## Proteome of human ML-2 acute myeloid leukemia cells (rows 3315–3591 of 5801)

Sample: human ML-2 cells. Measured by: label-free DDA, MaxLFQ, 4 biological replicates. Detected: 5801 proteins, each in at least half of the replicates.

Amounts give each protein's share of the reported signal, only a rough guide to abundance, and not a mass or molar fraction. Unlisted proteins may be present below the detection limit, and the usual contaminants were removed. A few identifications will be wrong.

| rank | symbol | description | amount (ppm) | found in |
| --- | --- | --- | --- | --- |
| 3315 | SCO2 | Protein SCO2 homolog, mitochondrial | 27 | 4/4 |
| 3316 | NEDD4 | E3 ubiquitin-protein ligase NEDD4 | 27 | 4/4 |
| 3317 | REEP4 | Receptor expression-enhancing protein 4 | 27 | 4/4 |
| 3318 | CEBPA | CCAAT/enhancer-binding protein alpha | 27 | 4/4 |
| 3319 | MRPL2 | Large ribosomal subunit protein uL2m | 27 | 4/4 |
| 3320 | EMC3 | ER membrane protein complex subunit 3 | 27 | 4/4 |
| 3321 | UTP3 | Something about silencing protein 10 | 27 | 4/4 |
| 3322 | CKS1B | Cyclin-dependent kinases regulatory subunit 1 | 27 | 4/4 |
| 3323 | RNF126 | E3 ubiquitin-protein ligase RNF126 | 27 | 4/4 |
| 3324 | FHL1 | Four and a half LIM domains protein 1 | 27 | 4/4 |
| 3325 | MAP3K7 | Mitogen-activated protein kinase kinase kinase 7 | 27 | 3/4 |
| 3326 | POLR2I | DNA-directed RNA polymerase II subunit RPB9 | 27 | 4/4 |
| 3327 | EPB41 | Protein 4.1 | 27 | 4/4 |
| 3328 | RCC1L | RCC1-like G exchanging factor-like protein | 27 | 4/4 |
| 3329 | PHKG2 | Phosphorylase b kinase gamma catalytic chain, liver/testis isoform | 27 | 4/4 |
| 3330 | HLTF | Helicase-like transcription factor | 27 | 4/4 |
| 3331 | PQBP1 | Polyglutamine-binding protein 1 | 27 | 4/4 |
| 3332 | NT5DC1 | 5'-nucleotidase domain-containing protein 1 | 27 | 4/4 |
| 3333 | RABGAP1 | Rab GTPase-activating protein 1 | 27 | 4/4 |
| 3334 | TUT7 | Terminal uridylyltransferase 7 | 27 | 4/4 |
| 3335 | LRRC8D | Volume-regulated anion channel subunit LRRC8D | 27 | 4/4 |
| 3336 | PEA15 | Astrocytic phosphoprotein PEA-15 | 27 | 4/4 |
| 3337 | MRPS11 | Small ribosomal subunit protein uS11m | 27 | 4/4 |
| 3338 | MRI1 | Methylthioribose-1-phosphate isomerase | 27 | 4/4 |
| 3339 | SLC7A1 | High affinity cationic amino acid transporter 1 | 27 | 4/4 |
| 3340 | LRRC58 | Leucine-rich repeat-containing protein 58 | 27 | 4/4 |
| 3341 | MRPL40 | Large ribosomal subunit protein mL40 | 27 | 4/4 |
| 3342 | FHOD1 | FH1/FH2 domain-containing protein 1 | 27 | 4/4 |
| 3343 | LPCAT3 | Lysophospholipid acyltransferase 5 | 27 | 4/4 |
| 3344 | EXOC8 | Exocyst complex component 8 | 27 | 4/4 |
| 3345 | NMI | N-myc-interactor | 27 | 4/4 |
| 3346 | SMARCAD1 | SWI/SNF-related matrix-associated actin-dependent regulator of chromatin subfamily A containing DEAD/H box 1 | 27 | 4/4 |
| 3347 | CRLF3 | Cytokine receptor-like factor 3 | 27 | 4/4 |
| 3348 | TAP2 | Antigen peptide transporter 2 | 27 | 4/4 |
| 3349 | RIOK1 | Serine/threonine-protein kinase RIO1 | 27 | 4/4 |
| 3350 | HDDC3 | Guanosine-3',5'-bis(diphosphate) 3'-pyrophosphohydrolase MESH1 | 27 | 4/4 |
| 3351 | SLC39A7 | Zinc transporter SLC39A7 | 27 | 4/4 |
| 3352 | RRP15 | RRP15-like protein | 27 | 4/4 |
| 3353 | ASCC2 | Activating signal cointegrator 1 complex subunit 2 | 27 | 4/4 |
| 3354 | BAG1 | BAG family molecular chaperone regulator 1 | 27 | 4/4 |
| 3355 | VAPB | Vesicle-associated membrane protein-associated protein B/C | 27 | 4/4 |
| 3356 | MTAP | S-methyl-5'-thioadenosine phosphorylase | 27 | 4/4 |
| 3357 | NTMT1 | N-terminal Xaa-Pro-Lys N-methyltransferase 1 | 27 | 4/4 |
| 3358 | CNOT4 | CCR4-NOT transcription complex subunit 4 | 27 | 4/4 |
| 3359 | FBXO22 | F-box only protein 22 | 27 | 4/4 |
| 3360 | FAM162A | Protein FAM162A | 27 | 4/4 |
| 3361 | PPP4R3B | Serine/threonine-protein phosphatase 4 regulatory subunit 3B | 27 | 4/4 |
| 3362 | HMOX1 | Heme oxygenase 1 | 27 | 4/4 |
| 3363 | MAP2K4 | Dual specificity mitogen-activated protein kinase kinase 4 | 27 | 4/4 |
| 3364 | SRBD1 | S1 RNA-binding domain-containing protein 1 | 27 | 4/4 |
| 3365 | BPNT2 | Golgi-resident adenosine 3',5'-bisphosphate 3'-phosphatase | 27 | 4/4 |
| 3366 | COG6 | Conserved oligomeric Golgi complex subunit 6 | 27 | 4/4 |
| 3367 | ZNF787 | Zinc finger protein 787 | 27 | 4/4 |
| 3368 | ADPRS | ADP-ribosylhydrolase ARH3 | 27 | 4/4 |
| 3369 | SLC39A11 | Zinc transporter ZIP11 | 27 | 4/4 |
| 3370 | RHOXF2 | Rhox homeobox family member 2 | 27 | 4/4 |
| 3371 | INTS9 | Integrator complex subunit 9 | 27 | 4/4 |
| 3372 | SDF2 | Stromal cell-derived factor 2 | 27 | 4/4 |
| 3373 | CHD3 | Chromodomain-helicase-DNA-binding protein 3 | 27 | 4/4 |
| 3374 | MIS18BP1 | Mis18-binding protein 1 | 27 | 4/4 |
| 3375 | PYCR3 | Pyrroline-5-carboxylate reductase 3 | 27 | 4/4 |
| 3376 | BICD2 | Protein bicaudal D homolog 2 | 27 | 4/4 |
| 3377 | TRAF3IP3 | TRAF3-interacting JNK-activating modulator | 27 | 4/4 |
| 3378 | RPUSD2 | Pseudouridylate synthase RPUSD2 | 27 | 4/4 |
| 3379 | GPALPP1 | GPALPP motifs-containing protein 1 | 27 | 4/4 |
| 3380 | SHMT1 | Serine hydroxymethyltransferase, cytosolic | 27 | 4/4 |
| 3381 | GOSR1 | Golgi SNAP receptor complex member 1 | 26 | 4/4 |
| 3382 | HMMR | Hyaluronan mediated motility receptor | 26 | 4/4 |
| 3383 | CA8 | Carbonic anhydrase-related protein | 26 | 4/4 |
| 3384 | BCAP29 | B-cell receptor-associated protein 29 | 26 | 4/4 |
| 3385 | RSBN1L | Lysine-specific demethylase RSBN1L | 26 | 4/4 |
| 3386 | STK11IP | Serine/threonine-protein kinase 11-interacting protein | 26 | 4/4 |
| 3387 | RCL1 | RNA 3'-terminal phosphate cyclase-like protein | 26 | 4/4 |
| 3388 | DHRS7B | Dehydrogenase/reductase SDR family member 7B | 26 | 4/4 |
| 3389 | MLLT1 | Protein ENL | 26 | 4/4 |
| 3390 | STX5 | Syntaxin-5 | 26 | 4/4 |
| 3391 | PFDN4 | Prefoldin subunit 4 | 26 | 4/4 |
| 3392 | PDLIM5 | PDZ and LIM domain protein 5 | 26 | 4/4 |
| 3393 | NUDT4 | Diphosphoinositol polyphosphate phosphohydrolase 2 | 26 | 4/4 |
| 3394 | MRPL18 | Large ribosomal subunit protein uL18m | 26 | 4/4 |
| 3395 | TXLNG | Gamma-taxilin | 26 | 4/4 |
| 3396 | ASNS | Asparagine synthetase [glutamine-hydrolyzing] | 26 | 4/4 |
| 3397 | EMSY | BRCA2-interacting transcriptional repressor EMSY | 26 | 4/4 |
| 3398 | FAR1 | Fatty acyl-CoA reductase 1 | 26 | 4/4 |
| 3399 | RBM5 | RNA-binding protein 5 | 26 | 4/4 |
| 3400 | NUB1 | NEDD8 ultimate buster 1 | 26 | 4/4 |
| 3401 | AKAP8L | A-kinase anchor protein 8-like | 26 | 4/4 |
| 3402 | RAP2B | Ras-related protein Rap-2b | 26 | 4/4 |
| 3403 | ZMYM4 | Zinc finger MYM-type protein 4 | 26 | 4/4 |
| 3404 | ZMAT2 | Zinc finger matrin-type protein 2 | 26 | 4/4 |
| 3405 | TMEM11 | Transmembrane protein 11, mitochondrial | 26 | 4/4 |
| 3406 | ZFP36L2 | mRNA decay activator protein ZFP36L2 | 26 | 4/4 |
| 3407 | HEXIM1 | Protein HEXIM1 | 26 | 4/4 |
| 3408 | TMED1 | Transmembrane emp24 domain-containing protein 1 | 26 | 4/4 |
| 3409 | ALG6 | Dolichyl pyrophosphate Man9GlcNAc2 alpha-1,3-glucosyltransferase | 26 | 4/4 |
| 3410 | LRRFIP2 | Leucine-rich repeat flightless-interacting protein 2 | 26 | 4/4 |
| 3411 | TUBB2B | Tubulin beta-2B chain | 26 | 4/4 |
| 3412 | MVD | Diphosphomevalonate decarboxylase | 26 | 4/4 |
| 3413 | ATP6AP2 | Renin receptor | 26 | 4/4 |
| 3414 | PIP4K2C | Phosphatidylinositol 5-phosphate 4-kinase type-2 gamma | 26 | 4/4 |
| 3415 | TBC1D10B | TBC1 domain family member 10B | 26 | 4/4 |
| 3416 | AK1 | Adenylate kinase isoenzyme 1 | 26 | 4/4 |
| 3417 | PRKACA | cAMP-dependent protein kinase catalytic subunit alpha | 26 | 4/4 |
| 3418 | COMMD5 | COMM domain-containing protein 5 | 26 | 4/4 |
| 3419 | AVEN | Cell death regulator Aven | 26 | 4/4 |
| 3420 | L2HGDH | L-2-hydroxyglutarate dehydrogenase, mitochondrial | 26 | 4/4 |
| 3421 | CYB5R1 | NADH-cytochrome b5 reductase 1 | 26 | 4/4 |
| 3422 | FADS1 | Acyl-CoA (8-3)-desaturase | 26 | 4/4 |
| 3423 | ALDH4A1 | Delta-1-pyrroline-5-carboxylate dehydrogenase, mitochondrial | 26 | 4/4 |
| 3424 | STX8 | Syntaxin-8 | 26 | 4/4 |
| 3425 | EML3 | Echinoderm microtubule-associated protein-like 3 | 26 | 4/4 |
| 3426 | CHLSN | Protein cholesin | 26 | 4/4 |
| 3427 | SLBP | Histone RNA hairpin-binding protein | 26 | 4/4 |
| 3428 | DNAJC5 | DnaJ homolog subfamily C member 5 | 26 | 4/4 |
| 3429 | COA6 | Cytochrome c oxidase assembly factor 6 homolog | 26 | 4/4 |
| 3430 | ALDH3B1 | Aldehyde dehydrogenase family 3 member B1 | 26 | 4/4 |
| 3431 | PCYOX1 | Prenylcysteine oxidase 1 | 26 | 4/4 |
| 3432 | TMBIM6 | Bax inhibitor 1 | 25 | 4/4 |
| 3433 | MRPS6 | Small ribosomal subunit protein bS6m | 25 | 4/4 |
| 3434 | COG1 | Conserved oligomeric Golgi complex subunit 1 | 25 | 4/4 |
| 3435 | MRPS24 | Small ribosomal subunit protein uS3m | 25 | 4/4 |
| 3436 | TBC1D4 | TBC1 domain family member 4 | 25 | 4/4 |
| 3437 | IFT27 | Intraflagellar transport protein 27 homolog | 25 | 4/4 |
| 3438 | PSMB9 | Proteasome subunit beta type-9 | 25 | 4/4 |
| 3439 | MARS2 | Methionine--tRNA ligase, mitochondrial | 25 | 4/4 |
| 3440 | DPYD | Dihydropyrimidine dehydrogenase [NADP(+)] | 25 | 4/4 |
| 3441 | SAP30BP | SAP30-binding protein | 25 | 4/4 |
| 3442 | RABEP2 | Rab GTPase-binding effector protein 2 | 25 | 4/4 |
| 3443 | MROH1 | Maestro heat-like repeat-containing protein family member 1 | 25 | 4/4 |
| 3444 | ELMOD2 | ELMO domain-containing protein 2 | 25 | 4/4 |
| 3445 | YTHDC2 | 3'-5' RNA helicase YTHDC2 | 25 | 4/4 |
| 3446 | NOL7 | U3 small nucleolar RNA-associated protein NOL7 | 25 | 4/4 |
| 3447 | RBM33 | RNA-binding protein 33 | 25 | 4/4 |
| 3448 | SELENOF | Selenoprotein F | 25 | 4/4 |
| 3449 | IL17RA | Interleukin-17 receptor A | 25 | 4/4 |
| 3450 | DOCK5 | Dedicator of cytokinesis protein 5 | 25 | 4/4 |
| 3451 | CIAO2B | Cytosolic iron-sulfur assembly component 2B | 25 | 4/4 |
| 3452 | H1-4 | Histone H1.4 | 25 | 2/4 |
| 3453 | LSM3 | U6 snRNA-associated Sm-like protein LSm3 | 25 | 4/4 |
| 3454 | TCF25 | Ribosome quality control complex subunit TCF25 | 25 | 4/4 |
| 3455 | SNX12 | Sorting nexin-12 | 25 | 4/4 |
| 3456 | COX7A2L | Cytochrome c oxidase subunit 7A2-like, mitochondrial | 25 | 4/4 |
| 3457 | PIKFYVE | 1-phosphatidylinositol 3-phosphate 5-kinase | 25 | 4/4 |
| 3458 | PIR | Pirin | 25 | 4/4 |
| 3459 | FAM32A | Protein FAM32A | 25 | 4/4 |
| 3460 | ZNF574 | Zinc finger protein 574 | 25 | 4/4 |
| 3461 | OVCA2 | Esterase OVCA2 | 25 | 4/4 |
| 3462 | WASH3P/WASH2P/WASHC1 | Putative WAS protein family homolog 3 | 25 | 4/4 |
| 3463 | BECN1 | Beclin-1 | 25 | 4/4 |
| 3464 | PPP6R2 | Serine/threonine-protein phosphatase 6 regulatory subunit 2 | 25 | 4/4 |
| 3465 | PDLIM7 | PDZ and LIM domain protein 7 | 25 | 3/4 |
| 3466 | GHDC | GH3 domain-containing protein | 25 | 4/4 |
| 3467 | TRMT5 | tRNA (guanine(37)-N(1))-methyltransferase | 25 | 4/4 |
| 3468 | KIAA1143 | Uncharacterized protein KIAA1143 | 25 | 4/4 |
| 3469 | MYO5A | Unconventional myosin-Va | 25 | 4/4 |
| 3470 | ACBD6 | Acyl-CoA-binding domain-containing protein 6 | 25 | 4/4 |
| 3471 | URM1 | Ubiquitin-related modifier 1 | 25 | 4/4 |
| 3472 | USP34 | Ubiquitin carboxyl-terminal hydrolase 34 | 25 | 4/4 |
| 3473 | NLE1 | Notchless protein homolog 1 | 25 | 4/4 |
| 3474 | SLMAP | Sarcolemmal membrane-associated protein | 25 | 4/4 |
| 3475 | STK38L | Serine/threonine-protein kinase 38-like | 25 | 4/4 |
| 3476 | EDEM3 | ER degradation-enhancing alpha-mannosidase-like protein 3 | 25 | 4/4 |
| 3477 | GLUL | Glutamine synthetase | 25 | 4/4 |
| 3478 | SCAF1 | Splicing factor, arginine/serine-rich 19 | 25 | 4/4 |
| 3479 | UBE2G2 | Ubiquitin-conjugating enzyme E2 G2 | 25 | 4/4 |
| 3480 | TTC27 | Tetratricopeptide repeat protein 27 | 25 | 4/4 |
| 3481 | PURA | Transcriptional activator protein Pur-alpha | 25 | 4/4 |
| 3482 | RAB11B | Ras-related protein Rab-11B | 25 | 4/4 |
| 3483 | REEP6 | Receptor expression-enhancing protein 6 | 25 | 3/4 |
| 3484 | CLGN | Calmegin | 25 | 4/4 |
| 3485 | JAGN1 | Protein jagunal homolog 1 | 25 | 4/4 |
| 3486 | ACOT8 | Acyl-coenzyme A thioesterase 8 | 25 | 4/4 |
| 3487 | ARFGEF2 | Brefeldin A-inhibited guanine nucleotide-exchange protein 2 | 25 | 4/4 |
| 3488 | NARS2 | Asparaginyl-tRNA synthetase | 25 | 4/4 |
| 3489 | USP22 | Ubiquitin carboxyl-terminal hydrolase 22 | 24 | 4/4 |
| 3490 | PI4K2A | Phosphatidylinositol 4-kinase type 2-alpha | 24 | 4/4 |
| 3491 | NUDT9 | ADP-ribose pyrophosphatase, mitochondrial | 24 | 4/4 |
| 3492 | OXR1 | Oxidation resistance protein 1 | 24 | 4/4 |
| 3493 | PLGRKT | Plasminogen receptor (KT) | 24 | 3/4 |
| 3494 | GPT2 | Alanine aminotransferase 2 | 24 | 4/4 |
| 3495 | MRPL20 | Large ribosomal subunit protein bL20m | 24 | 4/4 |
| 3496 | ALKBH5 | RNA demethylase ALKBH5 | 24 | 4/4 |
| 3497 | VKORC1 | Vitamin K epoxide reductase complex subunit 1 | 24 | 4/4 |
| 3498 | HOOK3 | Protein Hook homolog 3 | 24 | 4/4 |
| 3499 | MYD88 | Myeloid differentiation primary response protein MyD88 | 24 | 4/4 |
| 3500 | MRPS10 | Small ribosomal subunit protein uS10m | 24 | 4/4 |
| 3501 | KBTBD11 | Kelch repeat and BTB domain-containing protein 11 | 24 | 4/4 |
| 3502 | RALBP1 | RalA-binding protein 1 | 24 | 4/4 |
| 3503 | RGS10 | Regulator of G-protein signaling 10 | 24 | 4/4 |
| 3504 | UBR1 | E3 ubiquitin-protein ligase UBR1 | 24 | 4/4 |
| 3505 | EXOSC5 | Exosome complex component RRP46 | 24 | 4/4 |
| 3506 | DENND10/DENND10P1 | DENN domain-containing protein 10 | 24 | 4/4 |
| 3507 | TRAPPC5 | Trafficking protein particle complex subunit 5 | 24 | 4/4 |
| 3508 | STRN4 | Striatin-4 | 24 | 4/4 |
| 3509 | PRPSAP1 | Phosphoribosyl pyrophosphate synthase-associated protein 1 | 24 | 4/4 |
| 3510 | MAK16 | Protein MAK16 homolog | 24 | 4/4 |
| 3511 | AGPAT3 | 1-acyl-sn-glycerol-3-phosphate acyltransferase gamma | 24 | 4/4 |
| 3512 | ACOT13 | Acyl-coenzyme A thioesterase 13 | 24 | 4/4 |
| 3513 | GNG10/DNAJC25 | Guanine nucleotide-binding protein G(I)/G(S)/G(O) subunit gamma-10 | 24 | 4/4 |
| 3514 | ARFGAP1 | ADP-ribosylation factor GTPase-activating protein 1 | 24 | 4/4 |
| 3515 | BCS1L | Mitochondrial chaperone BCS1 | 24 | 4/4 |
| 3516 | KDM5C | Lysine-specific demethylase 5C | 24 | 4/4 |
| 3517 | SPAG7 | Sperm-associated antigen 7 | 24 | 4/4 |
| 3518 | TMEM41B | Transmembrane protein 41B | 24 | 4/4 |
| 3519 | MSI2 | RNA-binding protein Musashi homolog 2 | 24 | 4/4 |
| 3520 | CYP20A1 | Cytochrome P450 20A1 | 24 | 4/4 |
| 3521 | ZNF148 | Zinc finger protein 148 | 24 | 4/4 |
| 3522 | TMED8 | Protein TMED8 | 24 | 4/4 |
| 3523 | WDR4 | tRNA (guanine-N(7)-)-methyltransferase non-catalytic subunit WDR4 | 24 | 4/4 |
| 3524 | MRPS17 | Small ribosomal subunit protein uS17m | 24 | 4/4 |
| 3525 | CDC45 | Cell division control protein 45 homolog | 24 | 4/4 |
| 3526 | CHMP4A | Charged multivesicular body protein 4a | 24 | 4/4 |
| 3527 | APLP2 | Amyloid beta precursor like protein 2 | 24 | 4/4 |
| 3528 | PLEKHO2 | Pleckstrin homology domain-containing family O member 2 | 24 | 4/4 |
| 3529 | PSMF1 | Proteasome inhibitor PI31 subunit | 24 | 4/4 |
| 3530 | NSD3 | Histone-lysine N-methyltransferase NSD3 | 24 | 4/4 |
| 3531 | ANKRD27 | Ankyrin repeat domain-containing protein 27 | 24 | 4/4 |
| 3532 | AK4 | Adenylate kinase 4, mitochondrial | 24 | 4/4 |
| 3533 | CD38 | ADP-ribosyl cyclase/cyclic ADP-ribose hydrolase 1 | 24 | 4/4 |
| 3534 | AAR2 | Protein AAR2 homolog | 24 | 4/4 |
| 3535 | SDHC | Succinate dehydrogenase cytochrome b560 subunit, mitochondrial | 24 | 4/4 |
| 3536 | KATNB1 | Katanin p80 WD40 repeat-containing subunit B1 | 24 | 4/4 |
| 3537 | PIAS1 | E3 SUMO-protein ligase PIAS1 | 24 | 4/4 |
| 3538 | NECAP2 | Adaptin ear-binding coat-associated protein 2 | 24 | 4/4 |
| 3539 | CDC123 | Translation initiation factor eIF2 assembly protein | 24 | 4/4 |
| 3540 | POLR3A | DNA-directed RNA polymerase III subunit RPC1 | 24 | 4/4 |
| 3541 | BNIP1 | Vesicle transport protein SEC20 | 24 | 4/4 |
| 3542 | RNF123 | E3 ubiquitin-protein ligase RNF123 | 24 | 4/4 |
| 3543 | CPSF4 | Cleavage and polyadenylation specificity factor subunit 4 | 24 | 4/4 |
| 3544 | SCLY | Selenocysteine lyase | 24 | 4/4 |
| 3545 | ERGIC1 | Endoplasmic reticulum-Golgi intermediate compartment protein 1 | 24 | 4/4 |
| 3546 | RXRB | Retinoic acid receptor RXR-beta | 23 | 4/4 |
| 3547 | MFF | Mitochondrial fission factor | 23 | 4/4 |
| 3548 | WDR55 | WD repeat-containing protein 55 | 23 | 4/4 |
| 3549 | CCZ1/CCZ1B | Vacuolar fusion protein CCZ1 homolog | 23 | 4/4 |
| 3550 | GABPB1 | GA-binding protein subunit beta-1 | 23 | 4/4 |
| 3551 | SPIN1 | Spindlin-1 | 23 | 4/4 |
| 3552 | MPV17 | Mitochondrial inner membrane protein Mpv17 | 23 | 4/4 |
| 3553 | SCARB2 | Lysosome membrane protein 2 | 23 | 4/4 |
| 3554 | NRM | Nurim | 23 | 4/4 |
| 3555 | TMEM38B | Trimeric intracellular cation channel type B | 23 | 4/4 |
| 3556 | BUB1B | Mitotic checkpoint serine/threonine-protein kinase BUB1 beta | 23 | 4/4 |
| 3557 | GALE | UDP-glucose 4-epimerase | 23 | 4/4 |
| 3558 | ATRIP | ATR-interacting protein | 23 | 4/4 |
| 3559 | SUGP1 | SURP and G-patch domain-containing protein 1 | 23 | 4/4 |
| 3560 | MTF2 | Metal-response element-binding transcription factor 2 | 23 | 4/4 |
| 3561 | NAXD | ATP-dependent (S)-NAD(P)H-hydrate dehydratase | 23 | 4/4 |
| 3562 | UBE2G1 | Ubiquitin-conjugating enzyme E2 G1 | 23 | 4/4 |
| 3563 | TRMT11 | tRNA (guanine(10)-N(2))-methyltransferase TRMT11 | 23 | 4/4 |
| 3564 | BAZ2A | Bromodomain adjacent to zinc finger domain protein 2A | 23 | 4/4 |
| 3565 | SMAP1 | Stromal membrane-associated protein 1 | 23 | 4/4 |
| 3566 | HABP2 | Factor VII-activating protease | 23 | 4/4 |
| 3567 | TPSAB1/TPSB2 | Tryptase alpha/beta-1 | 23 | 4/4 |
| 3568 | TBC1D2B | TBC1 domain family member 2B | 23 | 4/4 |
| 3569 | ITSN2 | Intersectin-2 | 23 | 4/4 |
| 3570 | MAP7D3 | MAP7 domain-containing protein 3 | 23 | 4/4 |
| 3571 | JMJD6 | Bifunctional arginine demethylase and lysyl-hydroxylase JMJD6 | 23 | 4/4 |
| 3572 | WDR44 | WD repeat-containing protein 44 | 23 | 4/4 |
| 3573 | PPFIA1 | Liprin-alpha-1 | 23 | 4/4 |
| 3574 | PCNT | Pericentrin | 23 | 4/4 |
| 3575 | NCOR2 | Nuclear receptor corepressor 2 | 23 | 4/4 |
| 3576 | LANCL2 | LanC-like protein 2 | 23 | 4/4 |
| 3577 | ERLEC1 | Endoplasmic reticulum lectin 1 | 23 | 4/4 |
| 3578 | MACROH2A2 | Core histone macro-H2A.2 | 23 | 4/4 |
| 3579 | RBX1 | E3 ubiquitin-protein ligase RBX1 | 23 | 4/4 |
| 3580 | TRIP6 | Thyroid receptor-interacting protein 6 | 23 | 4/4 |
| 3581 | MRPS15 | Small ribosomal subunit protein uS15m | 23 | 4/4 |
| 3582 | BRPF1 | Peregrin | 23 | 4/4 |
| 3583 | SRSF4 | Serine/arginine-rich splicing factor 4 | 23 | 4/4 |
| 3584 | HIKESHI | Protein Hikeshi | 23 | 4/4 |
| 3585 | DLGAP5 | Disks large-associated protein 5 | 23 | 4/4 |
| 3586 | ZWILCH | Protein zwilch homolog | 23 | 4/4 |
| 3587 | DDX59 | Probable ATP-dependent RNA helicase DDX59 | 23 | 3/4 |
| 3588 | TFDP1 | Transcription factor Dp-1 | 23 | 4/4 |
| 3589 | UBE2A | Ubiquitin-conjugating enzyme E2 A | 23 | 3/4 |
| 3590 | DMAP1 | DNA methyltransferase 1-associated protein 1 | 23 | 4/4 |
| 3591 | RIOX2 | Ribosomal oxygenase 2 | 23 | 4/4 |